# At4g36210, Transmembrane/coiled-coil protein (DUF726), Arabidopsis thaliana

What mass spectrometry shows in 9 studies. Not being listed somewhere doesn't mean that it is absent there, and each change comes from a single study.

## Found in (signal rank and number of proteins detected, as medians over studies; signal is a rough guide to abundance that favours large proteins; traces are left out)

* seed	rank 1100 of 7800 (1 study)
* dry seed	rank 1700 of 2800 (1 study)
* root	rank 3200 of 7100 (2 studies, 2100 to 4300)
* whole plant	rank 6700 of 10000 (1 study)

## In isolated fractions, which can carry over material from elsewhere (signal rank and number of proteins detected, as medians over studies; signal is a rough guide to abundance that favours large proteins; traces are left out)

* seed, polysomes	rank 1200 of 5300 (1 study)
* seed, monosomes	rank 1600 of 5900 (1 study)

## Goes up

* leaves of 28-day-old Arabidopsis thaliana plants | pNHP1 line vs wild type | 2.3-fold (n=3)
* leaves of 28-day-old Arabidopsis thaliana plants | pNHP2 line vs wild type | 2.3-fold (n=3)
* seeds of Arabidopsis thaliana accession Cvi-0 | imbibed (48 h) vs after-ripened seeds, monosomal fraction | 1.9-fold (n=3)
* seeds of Arabidopsis thaliana accession Cvi-0 vs seeds of Arabidopsis thaliana accession Col-0 | Cvi-0 vs Col-0, imbibed seeds, monosomal fraction | 4.4-fold (n=3)
* seeds of Arabidopsis thaliana accession Cvi-0 vs seeds of Arabidopsis thaliana accession Col-0 | Cvi-0 vs Col-0, imbibed seeds, polysomal fraction | 2.5-fold (n=3)
* 12-day-old Arabidopsis thaliana seedlings | snap33-1 mutant vs wild type | 1.8-fold (n=3)
* Arabidopsis thaliana Col-0 plants | nitrogen starvation vs control with nitrogen | 2.2-fold (n=4)
* Arabidopsis thaliana plants | nitrogen starvation vs control with nitrogen, in atg5 knockout | 4.2-fold (n=4)
* Arabidopsis thaliana plants | nitrogen starvation vs control with nitrogen, in atg7 knockout | 2.1-fold (n=4)
* Arabidopsis thaliana plants | nitrogen starvation vs control with nitrogen, in atg8 nine-gene mutant | 2.1-fold (n=4)

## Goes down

* seeds of Arabidopsis thaliana accession Col-0 | imbibed (48 h) vs freshly harvested seeds, polysomal fraction | 3.8-fold (n=3)
* Arabidopsis thaliana Col-0 plants | carbon starvation vs control with carbon | 3-fold (n=4)
* Arabidopsis thaliana plants | carbon starvation vs control with carbon, in atg5 knockout | 2.9-fold (n=4)
* Arabidopsis thaliana plants | carbon starvation vs control with carbon, in atg8 nine-gene mutant | 2.4-fold (n=4)